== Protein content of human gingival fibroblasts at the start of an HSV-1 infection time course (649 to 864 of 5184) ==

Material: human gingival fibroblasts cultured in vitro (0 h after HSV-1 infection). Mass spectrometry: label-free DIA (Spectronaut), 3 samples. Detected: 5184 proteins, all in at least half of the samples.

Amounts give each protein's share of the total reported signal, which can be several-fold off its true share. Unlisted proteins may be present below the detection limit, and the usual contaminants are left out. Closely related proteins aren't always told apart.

- AKR7A2 — 290 ppm
- TPT1 — 290 ppm
- SNU13 — 290 ppm
- CSDE1 — 290 ppm
- LRPPRC — 290 ppm
- SCFD1 — 290 ppm
- GNA11 — 290 ppm
- B4DV28 – Cytosolic non-specific dipeptidase — 290 ppm
- RPS10 — 290 ppm
- A0A384NL74 – RNA-binding protein 34 — 290 ppm
- A8K5T7 – Protein SGT1 homolog — 280 ppm
- AKR1A1 — 280 ppm
- PSMC1 — 280 ppm
- RAB21 — 280 ppm
- PPP1R7 — 280 ppm
- B2R7M3 – Aminoacyl tRNA synthase complex-interacting multifunctional protein 2 — 280 ppm
- Q53FH6 – Ragulator complex protein LAMTOR3 — 280 ppm
- VAPB — 280 ppm
- MYL9 — 280 ppm
- GNB2 — 280 ppm
- OGDH — 280 ppm
- A8K6V3 – Splicing factor 3B subunit 3 — 280 ppm
- ILK — 280 ppm
- CDC42EP4 — 280 ppm
- BLVRB — 280 ppm
- B3KY04 – cDNA FLJ46506 fis, clone THYMU3030752, highly similar to BTB/POZ domain-containing protein KCTD12 — 280 ppm
- PSME2 — 270 ppm
- EPRS1 — 270 ppm
- IARS1 — 270 ppm
- TARS1 — 270 ppm
- HNRNPUL2 — 270 ppm
- FAM98A — 270 ppm
- SDHA — 270 ppm
- RND3 — 270 ppm
- I1SRC5 – UBE2L3/KRAS fusion protein — 270 ppm
- SEC61A1 — 270 ppm
- COX4I1 — 270 ppm
- CSE1L — 270 ppm
- EEA1 — 270 ppm
- ACSL4 — 270 ppm
- SLC25A24 — 270 ppm
- MICAL2 — 270 ppm
- A0A1U9X9C4 – Valine--tRNA ligase — 270 ppm
- DCN — 270 ppm
- LTA4H — 270 ppm
- SH3BGRL — 270 ppm
- ATP5ME — 270 ppm
- RAB32 — 270 ppm
- MATR3 — 270 ppm
- TGFBI — 270 ppm
- SNRPD3 — 270 ppm
- PEPD — 270 ppm
- ATP2B1 — 270 ppm
- ACOT7 — 270 ppm
- PSMC2 — 270 ppm
- SUCLA2 — 270 ppm
- PABPC4 — 270 ppm
- MACROH2A2 — 260 ppm
- H2BC12 — 260 ppm
- ETFA — 260 ppm
- ATP6V1A — 260 ppm
- SSR1 — 260 ppm
- EPHX1 — 260 ppm
- EIF2S1 — 260 ppm
- ATP6V1C1 — 260 ppm
- A8K132 – Glutaminase — 260 ppm
- UAP1 — 260 ppm
- HM13 — 260 ppm
- COTL1 — 260 ppm
- RPL21 — 260 ppm
- TMEM43 — 260 ppm
- A0A384MTZ1 – Cytochrome b-c1 complex subunit Rieske, mitochondrial — 260 ppm
- Q5RLJ0 – RNA transcription, translation and transport factor protein — 260 ppm
- B2R8E9 – cDNA, FLJ93865, highly similar to Homo sapiens glucosaminyl (N-acetyl) transferase 1, core 2 (beta-1,6-N-acetylglucosaminyltransferase) (GCNT1), mRNA — 260 ppm
- PFDN2 — 260 ppm
- AP2S1 — 250 ppm
- CDC37 — 250 ppm
- SARNP — 250 ppm
- PSMC4 — 250 ppm
- CLIC4 — 250 ppm
- ATL3 — 250 ppm
- ELOC — 250 ppm
- PGRMC2 — 250 ppm
- ALDH7A1 — 250 ppm
- SDHB — 250 ppm
- CPT1A — 250 ppm
- GSTM2 — 250 ppm
- DDAH1 — 250 ppm
- FLNB — 250 ppm
- ACSL3 — 250 ppm
- ADK — 250 ppm
- PSMD1 — 250 ppm
- PSMA1 — 250 ppm
- CUTA — 250 ppm
- EIF4G2 — 250 ppm
- SEC23A — 250 ppm
- OXSR1 — 250 ppm
- MACROH2A1 — 240 ppm
- LARS1 — 240 ppm
- RANGAP1 — 240 ppm
- HDGF — 240 ppm
- SLC25A11 — 240 ppm
- RHOC — 240 ppm
- FERMT2 — 240 ppm
- NUTF2 — 240 ppm
- PSMB3 — 240 ppm
- KARS1 — 240 ppm
- EIF6 — 240 ppm
- Q53F35 – Acidic leucine-rich nuclear phosphoprotein 32 family member — 240 ppm
- PPP2R1A — 240 ppm
- HINT1 — 240 ppm
- GFPT1 — 240 ppm
- APOL2 — 240 ppm
- PSMD6 — 240 ppm
- A8K5A4 – Ceruloplasmin — 240 ppm
- OTUB1 — 240 ppm
- B2R5R5 – glycogenin glucosyltransferase — 240 ppm
- STX12 — 240 ppm
- LMNB1 — 240 ppm
- B2R7M1 – V-type proton ATPase subunit — 240 ppm
- PSMB2 — 240 ppm
- B2R4I8 – cDNA, FLJ92106, highly similar to Homo sapiens adaptor-related protein complex 3, sigma 1 subunit(AP3S1), mRNA — 240 ppm
- B4DM33 – cDNA FLJ52068, highly similar to Microtubule-associated protein RP/EB family member 1 — 240 ppm
- CYCS — 240 ppm
- PCNA — 240 ppm
- B7Z9B8 – Fibulin-2 — 240 ppm
- DDX1 — 240 ppm
- THBS2 — 240 ppm
- SNX1 — 230 ppm
- MOGS — 230 ppm
- EIF3I — 230 ppm
- DDX6 — 230 ppm
- PFDN5 — 230 ppm
- A8K4T6 – 26S proteasome non-ATPase regulatory subunit 5 — 230 ppm
- FABP5 — 230 ppm
- COX6C — 230 ppm
- ATP6V1E1 — 230 ppm
- PTPA — 230 ppm
- B3KRM2 – Serine/threonine-protein phosphatase — 230 ppm
- AP2A2 — 230 ppm
- NANS — 230 ppm
- B4DQT8 – ADP-ribosylation factor-like protein 8B — 230 ppm
- RPS6KA4 — 230 ppm
- ELAVL1 — 230 ppm
- HYOU1 — 230 ppm
- CAPRIN1 — 230 ppm
- B4DDX2 – KH domain-containing, RNA-binding, signal transduction-associated protein 1 — 230 ppm
- A8K4W2 – ATP synthase subunit b — 230 ppm
- ETF1 — 230 ppm
- SNX5 — 230 ppm
- MTCH2 — 230 ppm
- STX7 — 230 ppm
- PFKM — 230 ppm
- HPCAL1 — 230 ppm
- SPCS2 — 230 ppm
- ACP1 — 230 ppm
- TMX1 — 220 ppm
- KLC1 — 220 ppm
- SERPINE1 — 220 ppm
- K4EN11 – GAPDH — 220 ppm
- U2AF1 — 220 ppm
- DNM2 — 220 ppm
- GNAI3 — 220 ppm
- PRKDC — 220 ppm
- RRAS2 — 220 ppm
- MGLL — 220 ppm
- DUSP3 — 220 ppm
- PLOD3 — 220 ppm
- DDT — 220 ppm
- DBI — 220 ppm
- TNPO1 — 220 ppm
- A0A140VJS7 – Proteasome subunit beta type-5 — 220 ppm
- PHGDH — 220 ppm
- G3BP1 — 220 ppm
- TMPO — 220 ppm
- FABP3 — 220 ppm
- ETFB — 220 ppm
- AOC3 — 220 ppm
- ACO1 — 220 ppm
- FUBP1 — 220 ppm
- B2R4N3 – Ubiquitin-like protein 5 — 220 ppm
- ATP6V0C — 220 ppm
- DCTN1 — 220 ppm
- CDIPT — 220 ppm
- HNRNPH3 — 220 ppm
- ATP5F1E — 220 ppm
- CTSL — 220 ppm
- PUF60 — 220 ppm
- B4DV10 – NPC intracellular cholesterol transporter 2 — 220 ppm
- A0A384MDL3 – Elongin-B — 220 ppm
- HEBP1 — 210 ppm
- MAP1A — 210 ppm
- SLC16A3 — 210 ppm
- ASS1 — 210 ppm
- FLOT1 — 210 ppm
- DTYMK — 210 ppm
- PLPP3 — 210 ppm
- WARS1 — 210 ppm
- CBR1 — 210 ppm
- A0A0U4BCF5 – Acrosin — 210 ppm
- PSMD3 — 210 ppm
- NUCB1 — 210 ppm
- NDUFA4 — 210 ppm
- NEXN — 210 ppm
- ITSN1 — 210 ppm
- NDUFB4 — 210 ppm
- GART — 210 ppm
- STRAP — 210 ppm
- DYNC1LI1 — 210 ppm
- LETM1 — 210 ppm
- VAMP2 — 210 ppm
- B7Z7F0 – Aspartyl aminopeptidase — 210 ppm
- RECQL — 210 ppm
- A0A384MTQ5 – Terpene cyclase/mutase family member — 210 ppm
- NUDC — 210 ppm
- CTPS1 — 210 ppm